Title: Lipids detected in human iPSC-derived microglia by targeted positive-mode LC-MS/MS

Microglia-like cells were differentiated from human induced pluripotent stem cells and analysed whole with a targeted reversed-phase LC-MS/MS lipid panel in positive ion mode. The panel covers sterols, glycerolipids, phospholipids and sphingolipids, including hexosylceramides, which include the glucosylceramide that the lysosomal enzyme glucocerebrosidase (GBA1) degrades. These wild-type cells serve as the reference for GBA1-deficient microglia.

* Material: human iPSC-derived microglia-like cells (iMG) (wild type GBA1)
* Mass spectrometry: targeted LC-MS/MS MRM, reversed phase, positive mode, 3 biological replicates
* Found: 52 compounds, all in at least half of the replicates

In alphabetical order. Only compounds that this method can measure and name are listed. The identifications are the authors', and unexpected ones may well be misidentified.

metabolite	found_in
CE 20:4	2/3
Cer 18:1;O2/16:0	3/3
Cer 18:1;O2/18:0	3/3
Cer 18:1;O2/24:0	3/3
Cer 18:1;O2/24:1	3/3
Cholesterol	3/3
Coenzyme Q10	2/3
DG 16:0_18:1	3/3
DG 16:0_20:4	3/3
DG 18:0_18:1	3/3
DG 18:0_20:4	3/3
DG 18:0_22:6	3/3
DG 18:1_18:1	3/3
DG 18:1_20:4	3/3
Gb3 18:1;O2/16:0	3/3
Gb3 18:1;O2/18:0	3/3
Gb3 18:1;O2/24:1	3/3
HexCer 18:1;O2/16:0	3/3
HexCer 18:1;O2/18:0	3/3
HexCer 18:1;O2/22:0	3/3
HexCer 18:1;O2/24:0	3/3
HexCer 18:1;O2/24:1	3/3
LacCer 18:1;O2/16:0	3/3
LacCer 18:1;O2/24:1	3/3
LPC 16:0	3/3
LPC 16:1	2/3
LPC 18:0	2/3
LPC 18:1	3/3
MG 16:0	3/3
MG 18:0	3/3
MG 18:1	3/3
PC 16:0/9:0;CHO	3/3
PC 34:1	3/3
PC 36:1	3/3
PC 36:2	3/3
PC 36:4	3/3
PC 38:4	3/3
PC O-16:0/2:0	3/3
PE 34:1	3/3
PE 36:1	3/3
PE 36:2	3/3
PE 36:4	3/3
PE 38:4	3/3
PE 38:5	3/3
PE 40:4	3/3
PE 40:6	3/3
SM 18:1;O2/16:0	3/3
SM 18:1;O2/18:0	3/3
SM 18:1;O2/24:0	3/3
SM 18:1;O2/24:1	3/3
TG 18:1_34:2	3/3
TG 18:1_34:3	3/3

Cholesteryl esters and triglycerides detected include CE 20:4, TG 18:1_34:2 and TG 18:1_34:3. Sphingolipids from ceramide through hexosylceramide, lactosylceramide and Gb3 are represented.